mpt64 Immunogenic protein MPT64 in Mycobacterium tuberculosis

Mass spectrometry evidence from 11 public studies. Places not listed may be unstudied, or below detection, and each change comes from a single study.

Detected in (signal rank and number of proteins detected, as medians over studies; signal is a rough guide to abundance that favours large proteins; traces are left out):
- cultured cells — no. 260 of 2100 (10 studies, middle half 71 to 400)

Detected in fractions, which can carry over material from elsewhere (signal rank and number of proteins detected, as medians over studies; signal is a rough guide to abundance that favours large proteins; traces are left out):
- cultured cells, culture medium — no. 32 of 760 (2 studies, 9 to 56)

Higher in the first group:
- acid stress pH 4.5 vs pH 6.5 — culture filtrate of Mycobacterium tuberculosis clinical isolate S169 cultures — 2.5-fold (n=3)
- telaprevir vs untreated — culture supernatant of Mycobacterium tuberculosis — 1.7-fold (n=3)
- streptomycin and telaprevir vs streptomycin alone — culture supernatant of Mycobacterium tuberculosis — 1.7-fold (n=3)